Plasmodium falciparum PF3D7_1304500 (Small heat shock protein, putative) [Q8IES0]

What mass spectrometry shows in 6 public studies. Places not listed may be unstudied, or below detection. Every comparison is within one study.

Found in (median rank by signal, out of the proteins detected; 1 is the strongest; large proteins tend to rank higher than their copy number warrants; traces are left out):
- stage V gametocytes: rank 67 of 2300 (1 study)
- cultured cells: rank 270 of 3800 (2 studies, 120 to 420)
- cultured cells (Plasmodium falciparum with Homo sapiens): rank 230 of 2500 (1 study)
- asexual blood stage (Plasmodium falciparum with Homo sapiens): rank 420 of 5900 (1 study)
- gametocytes: rank 430 of 4300 (1 study)

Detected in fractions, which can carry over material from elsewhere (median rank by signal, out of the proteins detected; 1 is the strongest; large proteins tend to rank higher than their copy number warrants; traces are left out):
- gametocytes, 35-45% sucrose fraction: rank 200 of 1700 (1 study)
- gametocytes, 45-60% sucrose fraction: rank 250 of 1700 (1 study)
- gametocytes, 25-35% sucrose fraction: rank 480 of 1600 (1 study)